Pseudomonas aeruginosa PA2448, Amidohydrolase 3 domain-containing protein

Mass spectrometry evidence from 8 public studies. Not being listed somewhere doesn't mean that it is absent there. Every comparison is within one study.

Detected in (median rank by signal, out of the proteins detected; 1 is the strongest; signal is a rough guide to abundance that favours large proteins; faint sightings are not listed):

* cultured cells — rank 1600 of 3300 (7 studies, 950 to 2300)
* cultured cells (Pseudomonas aeruginosa with Pseudomonas phage phiKZ) — rank 1600 of 3300 (1 study)

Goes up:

* hydrogen peroxide (2 h) vs untreated 2 h control [Pseudomonas aeruginosa clinical isolate LESB58 grown in cation-adjusted Mueller-Hinton broth]: 9.3-fold (n=4)

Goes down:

* oxaborole-resistant mutant 7 vs wild type [Pseudomonas aeruginosa cultured in LB medium to early stationary phase]: 1.9-fold (n=4)
* oxaborole-resistant mutant 10 vs wild type [Pseudomonas aeruginosa cultured in LB medium to early stationary phase]: 1.5-fold (n=4)
* oxaborole-resistant mutant 11 vs wild type [Pseudomonas aeruginosa cultured in LB medium to early stationary phase]: 1.7-fold (n=4)